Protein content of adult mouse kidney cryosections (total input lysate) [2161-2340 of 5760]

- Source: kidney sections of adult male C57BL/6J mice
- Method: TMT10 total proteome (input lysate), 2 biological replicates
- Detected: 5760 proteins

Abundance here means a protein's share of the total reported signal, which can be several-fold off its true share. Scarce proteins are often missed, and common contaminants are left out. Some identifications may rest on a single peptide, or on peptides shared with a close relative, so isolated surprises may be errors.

{"gene": "Mmrn2", "protein": "Multimerin-2", "abundance (ppm)": 84}
{"gene": "Kidins220", "protein": "Protein Kidins220", "abundance (ppm)": 84}
{"gene": "Nat2", "protein": "Arylamine N-acetyltransferase 2", "abundance (ppm)": 84}
{"gene": "Psme2", "protein": "Proteasome activator complex subunit 2", "abundance (ppm)": 84}
{"gene": "Etnppl", "protein": "Ethanolamine-phosphate phospho-lyase", "abundance (ppm)": 84}
{"gene": "Sugt1", "protein": "Protein SGT1 homolog", "abundance (ppm)": 84}
{"gene": "Dbi", "protein": "Acyl-CoA-binding protein", "abundance (ppm)": 83}
{"gene": "Nes", "protein": "Nestin", "abundance (ppm)": 83}
{"gene": "Atxn10", "protein": "Ataxin-10", "abundance (ppm)": 83}
{"gene": "Fn3krp", "protein": "Ketosamine-3-kinase", "abundance (ppm)": 83}
{"gene": "Slc16a1", "protein": "Monocarboxylate transporter 1", "abundance (ppm)": 83}
{"gene": "Dennd4c", "protein": "DENN domain-containing protein 4C", "abundance (ppm)": 83}
{"gene": "Agap3", "protein": "Arf-GAP with GTPase, ANK repeat and PH domain-containing protein 3", "abundance (ppm)": 83}
{"gene": "Smchd1", "protein": "Structural maintenance of chromosomes flexible hinge domain-containing protein 1", "abundance (ppm)": 83}
{"gene": "Methig1", "protein": "Protein Methig1", "abundance (ppm)": 83}
{"gene": "Aldoa", "protein": "Fructose-bisphosphate aldolase A", "abundance (ppm)": 83}
{"gene": "Igha", "protein": "Protein Igha", "abundance (ppm)": 83}
{"gene": "Ctdp1", "protein": "RNA polymerase II subunit A C-terminal domain phosphatase", "abundance (ppm)": 83}
{"gene": "Tm4sf1", "protein": "Transmembrane 4 L6 family member 1", "abundance (ppm)": 83}
{"gene": "Pak2", "protein": "Serine/threonine-protein kinase PAK 2", "abundance (ppm)": 83}
{"gene": "Fhl3", "protein": "Four and a half LIM domains protein 3", "abundance (ppm)": 83}
{"gene": "Sun2", "protein": "SUN domain-containing protein 2", "abundance (ppm)": 83}
{"gene": "Elp1", "protein": "Elongator complex protein 1", "abundance (ppm)": 83}
{"gene": "Acbd5", "protein": "Acyl-CoA-binding domain-containing protein 5", "abundance (ppm)": 82}
{"gene": "Gstm2", "protein": "Glutathione S-transferase Mu 2", "abundance (ppm)": 82}
{"gene": "Blvrb", "protein": "Biliverdin reductase B (Flavin reductase (NADPH))", "abundance (ppm)": 82}
{"gene": "Sipa1l1", "protein": "Signal-induced proliferation-associated 1-like protein 1", "abundance (ppm)": 82}
{"gene": "Car12", "protein": "Carbonic anhydrase 12", "abundance (ppm)": 82}
{"gene": "Vps51", "protein": "Vacuolar protein sorting-associated protein 51 homolog", "abundance (ppm)": 82}
{"gene": "C8a", "protein": "Complement component C8 alpha chain", "abundance (ppm)": 82}
{"gene": "Smarca4", "protein": "Transcription activator BRG1", "abundance (ppm)": 82}
{"gene": "Adck5", "protein": "Uncharacterized aarF domain-containing protein kinase 5", "abundance (ppm)": 82}
{"gene": "Actl6a", "protein": "Actin-like 6A, isoform CRA_a", "abundance (ppm)": 82}
{"gene": "Als2", "protein": "Alsin", "abundance (ppm)": 82}
{"gene": "Fermt3", "protein": "Fermitin family homolog 3", "abundance (ppm)": 82}
{"gene": "Zswim8", "protein": "Zinc finger SWIM domain-containing protein 8", "abundance (ppm)": 82}
{"gene": "Znfx1", "protein": "NFX1-type zinc finger-containing protein 1", "abundance (ppm)": 82}
{"gene": "Rpl35", "protein": "Large ribosomal subunit protein uL29", "abundance (ppm)": 82}
{"gene": "Plpp1", "protein": "Phospholipid phosphatase 1", "abundance (ppm)": 81}
{"gene": "Kif2a", "protein": "Kinesin-like protein", "abundance (ppm)": 81}
{"gene": "Pcbp1", "protein": "Poly(rC)-binding protein 1", "abundance (ppm)": 81}
{"gene": "Wnk1", "protein": "Serine/threonine-protein kinase WNK1", "abundance (ppm)": 81}
{"gene": "Ahctf1", "protein": "Protein ELYS", "abundance (ppm)": 81}
{"gene": "Sema4d", "protein": "Semaphorin-4D", "abundance (ppm)": 81}
{"gene": "Gnai3", "protein": "Guanine nucleotide-binding protein G(i) subunit alpha-3", "abundance (ppm)": 81}
{"gene": "Alg2", "protein": "Alpha-1,3/1,6-mannosyltransferase ALG2", "abundance (ppm)": 81}
{"gene": "Bzw2", "protein": "eIF5-mimic protein 1", "abundance (ppm)": 81}
{"gene": "Lgmn", "protein": "Legumain", "abundance (ppm)": 81}
{"gene": "Kcnj10", "protein": "ATP-sensitive inward rectifier potassium channel 10", "abundance (ppm)": 81}
{"gene": "Slc22a28", "protein": "Predicted gene, EG434674", "abundance (ppm)": 81}
{"gene": "Nebl", "protein": "LIM zinc-binding domain-containing Nebulette", "abundance (ppm)": 81}
{"gene": "Eif3f", "protein": "Eukaryotic translation initiation factor 3 subunit F", "abundance (ppm)": 81}
{"gene": "Cpsf1", "protein": "Cleavage and polyadenylation specificity factor subunit 1", "abundance (ppm)": 81}
{"gene": "Erp29", "protein": "Endoplasmic reticulum resident protein 29", "abundance (ppm)": 81}
{"gene": "Cyp3a11", "protein": "Cytochrome P450 3A11", "abundance (ppm)": 81}
{"gene": "Trim3", "protein": "Tripartite motif-containing protein 3", "abundance (ppm)": 81}
{"gene": "Gm38303", "protein": "Protein Gm38303", "abundance (ppm)": 81}
{"gene": "Hsdl1", "protein": "Inactive hydroxysteroid dehydrogenase-like protein 1", "abundance (ppm)": 81}
{"gene": "Asap1", "protein": "Arf-GAP with SH3 domain, ANK repeat and PH domain-containing protein 1", "abundance (ppm)": 80}
{"gene": "Mpi", "protein": "Mannose-6-phosphate isomerase", "abundance (ppm)": 80}
{"gene": "Ddo", "protein": "D-aspartate oxidase", "abundance (ppm)": 80}
{"gene": "Arhgap35", "protein": "Glucocorticoid receptor DNA binding factor 1", "abundance (ppm)": 80}
{"gene": "Myg1", "protein": "UPF0160 protein MYG1, mitochondrial", "abundance (ppm)": 80}
{"gene": "Chchd6", "protein": "MICOS complex subunit Mic25", "abundance (ppm)": 80}
{"gene": "Nbas", "protein": "Protein Nbas", "abundance (ppm)": 80}
{"gene": "Cadm4", "protein": "Cell adhesion molecule 4", "abundance (ppm)": 80}
{"gene": "Lrrc8a", "protein": "Volume-regulated anion channel subunit LRRC8A", "abundance (ppm)": 80}
{"gene": "Iqsec2", "protein": "ARF6 guanine nucleotide exchange factor IQArfGEF", "abundance (ppm)": 80}
{"gene": "Daam1", "protein": "Disheveled-associated activator of morphogenesis 1", "abundance (ppm)": 80}
{"gene": "Tm9sf1", "protein": "Transmembrane 9 superfamily member", "abundance (ppm)": 80}
{"gene": "Dhrs1", "protein": "Dehydrogenase/reductase SDR family member 1", "abundance (ppm)": 80}
{"gene": "Dennd10", "protein": "DENN domain-containing protein 10", "abundance (ppm)": 80}
{"gene": "Ptpa", "protein": "Serine/threonine-protein phosphatase 2A activator", "abundance (ppm)": 80}
{"gene": "Glb1", "protein": "Beta-galactosidase", "abundance (ppm)": 80}
{"gene": "Ube2n", "protein": "Ubiquitin-conjugating enzyme E2 N", "abundance (ppm)": 79}
{"gene": "G3bp2", "protein": "Ras GTPase-activating protein-binding protein 2", "abundance (ppm)": 79}
{"gene": "Itpka", "protein": "Inositol-trisphosphate 3-kinase A", "abundance (ppm)": 79}
{"gene": "Clta", "protein": "Clathrin light chain A", "abundance (ppm)": 79}
{"gene": "Rrp12", "protein": "RRP12-like protein", "abundance (ppm)": 79}
{"gene": "Cryzl1", "protein": "Quinone oxidoreductase-like protein 1", "abundance (ppm)": 79}
{"gene": "Tbcb", "protein": "Tubulin-folding cofactor B", "abundance (ppm)": 79}
{"gene": "Spryd4", "protein": "SPRY domain-containing protein 4", "abundance (ppm)": 79}
{"gene": "Trio", "protein": "Triple functional domain protein", "abundance (ppm)": 79}
{"gene": "Amfr", "protein": "E3 ubiquitin-protein ligase AMFR", "abundance (ppm)": 79}
{"gene": "Gm20425", "protein": "Protein Gm20425", "abundance (ppm)": 79}
{"gene": "Rbp1", "protein": "Retinol-binding protein 1", "abundance (ppm)": 79}
{"gene": "Pttg1ip", "protein": "Pituitary tumor-transforming gene 1 protein-interacting protein", "abundance (ppm)": 79}
{"gene": "Ppp6c", "protein": "Serine/threonine-protein phosphatase 6 catalytic subunit", "abundance (ppm)": 79}
{"gene": "Slc5a9", "protein": "Sodium/glucose cotransporter 4", "abundance (ppm)": 79}
{"gene": "Pik3r4", "protein": "Phosphoinositide 3-kinase regulatory subunit 4", "abundance (ppm)": 79}
{"gene": "Inpp1", "protein": "Inositol polyphosphate 1-phosphatase", "abundance (ppm)": 79}
{"gene": "Guf1", "protein": "Translation factor Guf1, mitochondrial", "abundance (ppm)": 79}
{"gene": "Sat2", "protein": "Thialysine N-epsilon-acetyltransferase", "abundance (ppm)": 79}
{"gene": "Taco1", "protein": "Translational activator of cytochrome c oxidase 1", "abundance (ppm)": 79}
{"gene": "Psma2", "protein": "Proteasome subunit alpha type-2", "abundance (ppm)": 78}
{"gene": "Lsm12", "protein": "Protein LSM12", "abundance (ppm)": 78}
{"gene": "Armc1", "protein": "Armadillo repeat-containing protein 1", "abundance (ppm)": 78}
{"gene": "Adam22", "protein": "Disintegrin and metalloproteinase domain-containing protein 22", "abundance (ppm)": 78}
{"gene": "Pum1", "protein": "Pumilio homolog 1", "abundance (ppm)": 78}
{"gene": "Rras2", "protein": "Ras-related protein R-Ras2", "abundance (ppm)": 78}
{"gene": "Slc27a4", "protein": "Long-chain fatty acid transport protein 4", "abundance (ppm)": 78}
{"gene": "Nub1", "protein": "NEDD8 ultimate buster 1", "abundance (ppm)": 78}
{"gene": "Atg16l1", "protein": "Autophagy-related protein 16-1", "abundance (ppm)": 78}
{"gene": "Slc25a42", "protein": "Mitochondrial coenzyme A transporter SLC25A42", "abundance (ppm)": 78}
{"gene": "Pm20d1", "protein": "N-fatty-acyl-amino acid synthase/hydrolase PM20D1", "abundance (ppm)": 78}
{"gene": "Naprt", "protein": "Nicotinate phosphoribosyltransferase", "abundance (ppm)": 78}
{"gene": "Nme1", "protein": "Nucleoside diphosphate kinase A", "abundance (ppm)": 78}
{"gene": "Eif1a", "protein": "Eif1a protein", "abundance (ppm)": 78}
{"gene": "Tbc1d24", "protein": "TBC1 domain family member 24", "abundance (ppm)": 78}
{"gene": "Fkbp15", "protein": "FK506-binding protein 15", "abundance (ppm)": 78}
{"gene": "Ndufb9", "protein": "NADH dehydrogenase [ubiquinone] 1 beta subcomplex subunit 9", "abundance (ppm)": 77}
{"gene": "Hip1", "protein": "Huntingtin-interacting protein 1", "abundance (ppm)": 77}
{"gene": "Upf2", "protein": "Regulator of nonsense transcripts 2", "abundance (ppm)": 77}
{"gene": "Gucy1b1", "protein": "Guanylate cyclase soluble subunit beta-1", "abundance (ppm)": 77}
{"gene": "Mrps22", "protein": "Small ribosomal subunit protein mS22", "abundance (ppm)": 77}
{"gene": "Atp5mc2", "protein": "ATP synthase F(0) complex subunit C2, mitochondrial", "abundance (ppm)": 77}
{"gene": "Ptgfrn", "protein": "Prostaglandin F2 receptor negative regulator", "abundance (ppm)": 77}
{"gene": "Crocc", "protein": "Rootletin", "abundance (ppm)": 77}
{"gene": "Pde8b", "protein": "Phosphodiesterase", "abundance (ppm)": 77}
{"gene": "J3QNT2", "protein": "Protein Gm5435", "abundance (ppm)": 77}
{"gene": "Zfyve1", "protein": "Zinc finger FYVE domain-containing protein 1", "abundance (ppm)": 77}
{"gene": "Vcam1", "protein": "Vascular cell adhesion protein 1", "abundance (ppm)": 77}
{"gene": "Msi2", "protein": "RNA-binding protein Musashi homolog 2", "abundance (ppm)": 77}
{"gene": "Cyp20a1", "protein": "Cytochrome P450 20A1", "abundance (ppm)": 76}
{"gene": "Hras", "protein": "GTPase HRas", "abundance (ppm)": 76}
{"gene": "Akap1", "protein": "A-kinase anchor protein 1, mitochondrial", "abundance (ppm)": 76}
{"gene": "Uaca", "protein": "Uveal autoantigen with coiled-coil domains and ankyrin repeats", "abundance (ppm)": 76}
{"gene": "Ecsit", "protein": "Evolutionarily conserved-signaling intermediate in Toll pathway, mitochondrial", "abundance (ppm)": 76}
{"gene": "Gas2", "protein": "Growth arrest-specific protein 2", "abundance (ppm)": 76}
{"gene": "Psmb4", "protein": "Proteasome subunit beta type-4", "abundance (ppm)": 76}
{"gene": "Chordc1", "protein": "Cysteine and histidine-rich domain-containing protein 1", "abundance (ppm)": 76}
{"gene": "Arl8a", "protein": "ADP-ribosylation factor-like protein 8A", "abundance (ppm)": 76}
{"gene": "Pdlim5", "protein": "PDZ and LIM domain protein 5", "abundance (ppm)": 76}
{"gene": "Rnf20", "protein": "E3 ubiquitin-protein ligase BRE1A", "abundance (ppm)": 76}
{"gene": "Wbp2", "protein": "WW domain-binding protein 2", "abundance (ppm)": 76}
{"gene": "Dym", "protein": "Dymeclin", "abundance (ppm)": 76}
{"gene": "Rplp2", "protein": "Large ribosomal subunit protein P2", "abundance (ppm)": 76}
{"gene": "Deptor", "protein": "DEP domain-containing mTOR-interacting protein", "abundance (ppm)": 76}
{"gene": "Rhot1", "protein": "Mitochondrial Rho GTPase 1", "abundance (ppm)": 76}
{"gene": "Adcy9", "protein": "Adenylate cyclase type 9", "abundance (ppm)": 75}
{"gene": "Kcnd2", "protein": "A-type voltage-gated potassium channel KCND2", "abundance (ppm)": 75}
{"gene": "Brcc3", "protein": "Lys-63-specific deubiquitinase BRCC36", "abundance (ppm)": 75}
{"gene": "Rapgef4", "protein": "Rap guanine nucleotide exchange factor 4", "abundance (ppm)": 75}
{"gene": "Stk24", "protein": "Mammalian sterile twenty 3 kinase", "abundance (ppm)": 75}
{"gene": "Galc", "protein": "Galactocerebrosidase", "abundance (ppm)": 75}
{"gene": "Mtss1", "protein": "Metastasis suppressor 1, isoform CRA_e", "abundance (ppm)": 75}
{"gene": "Fars2", "protein": "Phenylalanine--tRNA ligase, mitochondrial", "abundance (ppm)": 75}
{"gene": "Ctps2", "protein": "CTP synthase 2", "abundance (ppm)": 75}
{"gene": "Rps25", "protein": "Small ribosomal subunit protein eS25", "abundance (ppm)": 75}
{"gene": "Usp19", "protein": "Ubiquitin carboxyl-terminal hydrolase 19", "abundance (ppm)": 75}
{"gene": "Kif5a", "protein": "Kinesin heavy chain isoform 5A", "abundance (ppm)": 75}
{"gene": "Dhx30", "protein": "Putative ATP-dependent RNA helicase DHX30", "abundance (ppm)": 75}
{"gene": "Kalrn", "protein": "Kalirin", "abundance (ppm)": 75}
{"gene": "Ufsp2", "protein": "Ufm1-specific protease 2", "abundance (ppm)": 75}
{"gene": "Pnpla6", "protein": "Neuropathy target esterase", "abundance (ppm)": 75}
{"gene": "Dhcr7", "protein": "7-dehydrocholesterol reductase", "abundance (ppm)": 75}
{"gene": "Llgl1", "protein": "Lethal(2) giant larvae protein homolog 1", "abundance (ppm)": 75}
{"gene": "Ndufb10", "protein": "NADH dehydrogenase [ubiquinone] 1 beta subcomplex subunit 10", "abundance (ppm)": 75}
{"gene": "Egfr", "protein": "Epidermal growth factor receptor", "abundance (ppm)": 75}
{"gene": "Mogs", "protein": "Mannosyl-oligosaccharide glucosidase", "abundance (ppm)": 75}
{"gene": "Idi1", "protein": "Isopentenyl-diphosphate Delta-isomerase 1", "abundance (ppm)": 75}
{"gene": "Atp2c1", "protein": "Calcium-transporting ATPase", "abundance (ppm)": 75}
{"gene": "Slmap", "protein": "Sarcolemmal membrane-associated protein", "abundance (ppm)": 74}
{"gene": "Adtrp", "protein": "Androgen-dependent TFPI-regulating protein", "abundance (ppm)": 74}
{"gene": "Gm15800", "protein": "Protein Gm15800", "abundance (ppm)": 74}
{"gene": "Cep170b", "protein": "Centrosomal protein of 170 kDa protein B", "abundance (ppm)": 74}
{"gene": "Rhoa", "protein": "Ras family member A", "abundance (ppm)": 74}
{"gene": "Ccdc93", "protein": "Coiled-coil domain-containing protein 93", "abundance (ppm)": 74}
{"gene": "Dnah2", "protein": "Dynein heavy chain 2, axonemal", "abundance (ppm)": 74}
{"gene": "Ctbs", "protein": "Di-N-acetylchitobiase", "abundance (ppm)": 74}
{"gene": "Ptdss2", "protein": "Phosphatidylserine synthase 2", "abundance (ppm)": 74}
{"gene": "Tagln2", "protein": "Transgelin-2", "abundance (ppm)": 74}
{"gene": "Slc30a9", "protein": "Proton-coupled zinc antiporter SLC30A9, mitochondrial", "abundance (ppm)": 74}
{"gene": "Dhrs7", "protein": "Dehydrogenase/reductase SDR family member 7", "abundance (ppm)": 74}
{"gene": "Ppic", "protein": "Peptidyl-prolyl cis-trans isomerase C", "abundance (ppm)": 74}
{"gene": "Emc3", "protein": "ER membrane protein complex subunit 3", "abundance (ppm)": 74}
{"gene": "Pitpnm1", "protein": "Membrane-associated phosphatidylinositol transfer protein 1", "abundance (ppm)": 74}
{"gene": "Rpl30", "protein": "Large ribosomal subunit protein eL30", "abundance (ppm)": 74}
{"gene": "Wdr5", "protein": "WD repeat-containing protein 5", "abundance (ppm)": 74}
{"gene": "Dync1i2", "protein": "Cytoplasmic dynein 1 intermediate chain 2", "abundance (ppm)": 74}